**Membrane lipids of brown adipose tissue from sedentary adult female F344 rats**

Brown adipose tissue was collected from six-month-old female Fischer 344 rats that served as sedentary controls in an endurance treadmill training study. For eight weeks the controls were placed on a stationary treadmill for 15 minutes a day, five days a week, and the tissue was then powdered and extracted with isopropanol. Lipids were measured by reversed-phase liquid chromatography–mass spectrometry in negative ion mode, which detects phospholipids, sphingolipids and free fatty acids well but not the neutral triacylglycerols that fill the fat droplets.

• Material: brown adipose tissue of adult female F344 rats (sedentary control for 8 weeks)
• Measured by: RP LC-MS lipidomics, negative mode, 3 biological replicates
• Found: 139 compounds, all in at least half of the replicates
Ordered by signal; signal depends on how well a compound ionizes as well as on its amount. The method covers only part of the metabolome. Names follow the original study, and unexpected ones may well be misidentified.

| rank | metabolite |
| --- | --- |
| 1 | PE 18:0_20:4 |
| 2 | PC 18:0_18:2 |
| 3 | PC 16:0_18:2 |
| 4 | PE 18:0_18:2 |
| 5 | PC 16:0_18:1 |
| 6 | PC 18:0_20:4 |
| 7 | PE 38:5 |
| 8 | PC 16:0_20:4 |
| 9 | PE 16:0_20:4 |
| 10 | PC 16:0_20:1 or PC 18:0_18:1 |
| 11 | PE O-16:1/20:4 |
| 12 | PE 18:1_18:2 |
| 13 | PE 18:0_18:1 |
| 14 | SM 34:1;O2 |
| 15 | PE O-18:1/20:4 |
| 16 | PC 16:0_16:0 |
| 17 | PE 16:0_18:2 |
| 18 | PI 18:0_20:4 |
| 19 | PC 18:1_18:2 |
| 20 | PE 18:0_22:6 |
| 21 | LPC 18:0 |
| 22 | PE 16:0_18:1 |
| 23 | SM 42:2;O2 |
| 24 | PE O-18:2/20:4 or PE O-16:1/22:5 |
| 25 | PE 18:1_22:6 or PE 18:0_22:7 |
| 26 | PE 16:0_22:6 |
| 27 | Cer 42:1;O2 |
| 28 | Cer 42:2;O2 |
| 29 | PG 16:0_18:1 |
| 30 | PC 18:2/18:2 |
| 31 | LPC 16:0 |
| 32 | PE O-38:7 |
| 33 | PE 18:1_18:1 |
| 34 | PE 18:0_22:5 |
| 35 | PS 18:0_18:1 |
| 36 | PS 18:0_20:4 |
| 37 | PE O-16:1/22:4 |
| 38 | PE 18:0_22:4 |
| 39 | PC 18:2_20:4 |
| 40 | PE 18:2_20:4 |
| 41 | PC 18:0_20:3 |
| 42 | SM 36:1;O2 |
| 43 | Cer 34:1;O2 |
| 44 | SM 40:1;O2 |
| 45 | PC 38:6 |
| 46 | PE 18:0_20:3 |
| 47 | PE O-18:1/22:4 |
| 48 | PC 16:0_18:0 |
| 49 | PE 18:2_22:6 |
| 50 | PE 18:2/18:2 |
| 51 | CL 72:8 |
| 52 | PS 18:0_18:2 |
| 53 | PE 16:1_20:4 |
| 54 | PE 18:0_20:5 |
| 55 | PC 14:0_18:1 or PC 16:0_16:1 |
| 56 | PI 18:0_18:2 |
| 57 | PE O-16:2/18:0 or PE O-18:2/16:0 |
| 58 | Cer 41:1;O2 |
| 59 | PC O-18:1/16:0 |
| 60 | CL 72:7 |
| 61 | LPE 18:0 |
| 62 | PE O-18:3/18:1 |
| 63 | Cer 36:1;O2 |
| 64 | PC 18:0_22:6 |
| 65 | PE O-18:1/22:5 |
| 66 | PE O-40:8 |
| 67 | PE 16:1_18:2 |
| 68 | SM 42:3;O2 |
| 69 | PE 20:4_22:4 |
| 70 | PS 18:0_22:6 |
| 71 | HexCer 42:2;O2 |
| 72 | Cer 40:1;O2 |
| 73 | PS O-20:3/20:4 |
| 74 | PC 18:0_22:5 |
| 75 | PC O-16:1/20:4 |
| 76 | HexCer 42:1;O2 |
| 77 | PC 16:1_18:2 |
| 78 | PE O-16:1_18:2 |
| 79 | PC 18:0_20:2 |
| 80 | PC 18:0_22:4 |
| 81 | PE 22:4_22:6 |
| 82 | SM 38:1;O2 |
| 83 | PE 18:2_22:5 |
| 84 | PC 14:0_16:0 |
| 85 | PG 16:0_18:2 |
| 86 | PS 18:0_22:4 |
| 87 | PC 20:4_20:4 |
| 88 | PI 18:0_18:1 |
| 89 | PE O-18:2/18:1 |
| 90 | PE O-18:2/22:4 |
| 91 | PE 17:0_20:4 |
| 92 | CL 74:11 |
| 93 | PI 18:0_20:3 |
| 94 | LPE 16:0 |
| 95 | PE O-18:1/18:2 |
| 96 | PG 18:2_18:2 |
| 97 | LPC 20:4 |
| 98 | PE 19:0_20:4 |
| 99 | FA 22:6 |
| 100 | PS 18:0_22:5 |
| 101 | PE O-18:3_20:4 |
| 102 | CL 74:10 |
| 103 | CL 72:6 |
| 104 | SM 40:2;O2 |
| 105 | PE O-18:2/18:2 |
| 106 | PG 18:1_22:6 |
| 107 | PE 16:1_22:6 |
| 108 | PC 17:0_18:2 |
| 109 | PI 16:0_20:4 |
| 110 | Cer 41:2;O2 |
| 111 | HexCer 40:1;O2 |
| 112 | PE O-16:1/22:5 |
| 113 | PG 18:2_22:6 |
| 114 | PC 18:0/18:0 |
| 115 | PE O-17:1_20:4 |
| 116 | PC O-20:5/20:4 |
| 117 | SM 40:0;O3 |
| 118 | PC 16:1_20:4 |
| 119 | PE 20:4_22:6 |
| 120 | PC 14:0_18:2 |
| 121 | PS O-20:3/22:4 |
| 122 | LPE 20:4 |
| 123 | Cer 38:1;O2 |
| 124 | PE O-17:1/20:4 |
| 125 | SM 43:1;O2 |
| 126 | PC 17:0_20:4 |
| 127 | CL 70:6 |
| 128 | LPE O-15:0 |
| 129 | PE 17:0_18:1 |
| 130 | PE 38:1 |
| 131 | PE 17:0_18:2 |
| 132 | PE O-18:1_16:0 |
| 133 | CL 70:7 |
| 134 | PI 16:0_18:2 |
| 135 | PE 20:0_20:4 |
| 136 | PE 17:0_22:6 |
| 137 | ST 42:1;O3 |
| 138 | PE O-40:7 |
| 139 | PC 15:0_20:4 |

Phosphatidylethanolamines and phosphatidylcholines lead the list, many of them carrying arachidonate (20:4) or linoleate (18:2), with PE 18:0_20:4 the strongest signal. Several cardiolipin species appear, which fits the abundant mitochondria of thermogenic brown fat. Ether-linked PE species (plasmalogens) are also well represented.